== Plasma metabolites of late-fasting northern elephant seals before a glucose tolerance test (GC-TOF MS) ==

Northern elephant seals naturally go without food for weeks to months and develop an insulin-resistant-like state late in the fast. Here, blood plasma was taken from late-fasting seals at the start of a glucose tolerance test, before any glucose was given. Small polar metabolites and free fatty acids were extracted, chemically derivatized and measured by gas chromatography–time-of-flight mass spectrometry.

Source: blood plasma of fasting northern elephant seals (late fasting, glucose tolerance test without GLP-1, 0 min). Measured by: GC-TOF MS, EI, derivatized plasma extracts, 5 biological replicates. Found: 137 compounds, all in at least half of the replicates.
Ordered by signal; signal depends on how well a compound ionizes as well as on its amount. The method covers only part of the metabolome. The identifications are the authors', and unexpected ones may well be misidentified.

1. Glucose
2. Urea
3. Citric acid
4. 3-Hydroxybutyric acid
5. Alanine
6. Valine
7. Leucine
8. Glutamine
9. Glycine
10. Glycerol
11. Phosphate
12. Isoleucine
13. Elaidic acid or Oleic acid
14. Pyroglutamic acid
15. Proline
16. Palmitic acid
17. Serine
18. Palmitoleic acid
19. N-Methylalanine
20. Histidine
21. Myristic acid
22. 2-Hydroxybutyric acid
23. 1,5-Anhydroglucitol
24. Mannose
25. Lysine
26. Tryptophan
27. Tyrosine
28. Phenylalanine
29. Ornithine
30. Threonine
31. Cholesterol
32. Thymidine
33. Creatinine
34. Benzoic acid
35. Oxalic acid
36. myo-Inositol
37. trans-4-Hydroxyproline
38. Glutamic acid
39. Methionine
40. Asparagine
41. Heptadecanoic acid
42. Pyruvic acid
43. Glyceric acid
44. Arachidonic acid
45. Lauric acid
46. 2-Hydroxyvaleric acid
47. Aminomalonic acid
48. Shikimic acid
49. 2-Ketoisocaproic acid
50. alpha-Tocopherol
51. 1,3-Propanediol
52. Isocitric acid
53. Hydroxybutyric acid
54. Pyrophosphate
55. Isoheptadecanoic acid
56. Ethanolamine
57. Arachidic acid
58. Fructose
59. Xylose
60. Hexitol
61. Aspartic acid
62. Allantoic acid
63. Taurine
64. 2-Deoxytetronic acid
65. Acetoacetic acid
66. Glycolic acid
67. Threonic acid
68. Cystathionine
69. Erythritol
70. Uric acid
71. Cystine
72. Linoleic acid
73. Methionine sulfoxide
74. Caprylic acid
75. Capric acid
76. Diglycerol
77. Sorbitol
78. Cysteine
79. 2-Hydroxy-2-methylbutanoic acid
80. Hexuronic acid
81. Isothreonic acid
82. Aconitic acid
83. Lyxitol
84. Succinic acid
85. MG 16:0
86. 2-Oxoglutaric acid
87. Gluconic acid
88. Xylitol
89. Malic acid
90. Phenylethylamine
91. Parabanic acid
92. 2,4-Diaminobutyric acid
93. Behenic acid
94. Indole-3-lactic acid
95. Nicotinic acid
96. Putrescine
97. Adipic acid
98. N6,N6,N6-Trimethyllysine
99. Maltose
100. Cytosine
101. Gluconic acid lactone
102. Salicylic acid
103. AMP
104. Lactamide
105. Cholestanol
106. N-Acetylglutamic acid
107. beta-Alanine
108. Fumaric acid
109. Ribose
110. Threitol
111. 3-Phosphoglyceric acid
112. 2-Aminoadipic acid
113. Ketodeoxyhexonic acid
114. MG 18:0
115. Hydroxycarbamic acid
116. Cysteinylglycine
117. Glucoheptulose
118. 4-Hydroxybutyric acid
119. Sucrose
120. Dodecanol
121. Succinic semialdehyde
122. Octadecanol
123. Glucaric acid
124. Fucose
125. Azelaic acid
126. Orotic acid
127. Cellobiose
128. 2-Hydroxyglutaric acid
129. N-Acetylmannosamine
130. Cytidine
131. Phenylacetic acid
132. Phosphoethanolamine
133. Maleic acid
134. Uracil
135. Malonic acid
136. Glutaric acid
137. Alloxanoic acid

Glucose, urea and citric acid give the strongest signals, with the ketone body 3-hydroxybutyric acid close behind. A prominent ketone body is expected in an animal relying on fat during a prolonged fast. Branched-chain amino acids, alanine and glycerol are also among the leading signals.